# Danio rerio Carnitine O-palmitoyltransferase (LOC100333227)

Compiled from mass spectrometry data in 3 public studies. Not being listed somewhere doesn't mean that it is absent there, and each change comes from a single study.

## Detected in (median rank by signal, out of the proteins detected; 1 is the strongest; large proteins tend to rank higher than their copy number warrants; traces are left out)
• embryo | rank 1100 of 7700 (1 study)
• liver | rank 1100 of 5200 (1 study)
• larva | rank 3500 of 6000 (1 study)